Threonylphenylalanine

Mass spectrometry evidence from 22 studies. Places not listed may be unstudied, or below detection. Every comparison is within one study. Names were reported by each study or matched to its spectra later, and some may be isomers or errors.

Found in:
* blood serum (Homo sapiens) | 3 studies
* feces (Homo sapiens) | 3 studies
* cecal contents (Mus musculus) | 3 studies
* skeletal muscle (Bos taurus) | 2 studies
* blood plasma (Homo sapiens) | 2 studies
* colon contents (Mus musculus) | 2 studies
* blood serum (Homo sapiens with Plasmodium falciparum) | 1 study
* liver (Homo sapiens) | 1 study
* fallopian tube epithelial cells (Homo sapiens) | 1 study
* ovarian cancer cells (Homo sapiens) | 1 study
* red blood cells (Homo sapiens) | 1 study
* cecal contents (Mus musculus with Clostridioides difficile) | 1 study
* feces (Mus musculus) | 1 study
* cecum (Mus musculus with Escherichia coli) | 1 study
* cecum (Mus musculus) | 1 study
* heart (Mus musculus) | 1 study
* colon mucosa (Mus musculus) | 1 study
* stomach contents (Mus musculus) | 1 study
* proximal small intestine contents (Mus musculus) | 1 study
* mid small intestine contents (Mus musculus) | 1 study
* distal small intestine contents (Mus musculus) | 1 study
* rumen fluid (Ovis aries) | 1 study
* fruit (Phoenix dactylifera) | 1 study
* feces (microbial community with Homo sapiens) | 1 study

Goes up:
* week 4 vs week 1 after diagnosis [stool of people with primary Clostridioides difficile infection]: 2.2-fold (n=36)

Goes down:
* amoxicillin vs vehicle [luminal contents of the cecum of C57BL/6 mice]: 5.2-fold (n=6)
* amoxicillin vs vehicle [luminal contents of the colon of C57BL/6 mice]: 3.7-fold (n=5)